**TG 18:0_22:6_22:6**

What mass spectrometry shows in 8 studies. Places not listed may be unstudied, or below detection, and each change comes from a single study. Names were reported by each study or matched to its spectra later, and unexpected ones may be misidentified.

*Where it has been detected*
basal ganglia (Mus musculus): 2 studies
cerebellum (Mus musculus): 2 studies
cerebral cortex (Mus musculus): 2 studies
hippocampus (Mus musculus): 2 studies
hypothalamus (Mus musculus): 2 studies
medulla (Mus musculus): 2 studies
midbrain (Mus musculus): 2 studies
olfactory bulb (Mus musculus): 2 studies
pons (Mus musculus): 2 studies
thalamus (Mus musculus): 2 studies
skeletal muscle (Danio rerio): 1 study
dorsolateral prefrontal cortex (Homo sapiens): 1 study
brain (Mus musculus): 1 study
eye (Mus musculus): 1 study
kidney (Mus musculus): 1 study
heart (Mus musculus): 1 study

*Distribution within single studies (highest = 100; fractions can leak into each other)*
Mus musculus: cerebellum 100, pons 81, medulla 69, midbrain 64, down to basal ganglia 16

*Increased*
liver of pregnant mice at gestational day 17; LPS (5 h) vs vehicle: 1.8× (n=7)

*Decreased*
plasma of wild male Mozambique tilapia; pansteatitis-affected vs healthy, in males: 2.1× (n=13)

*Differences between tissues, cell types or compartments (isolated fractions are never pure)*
brain regions of 92-week-old wild-type C57BL/6N mice; cerebellum vs cerebral cortex: 2.2× higher (n=16)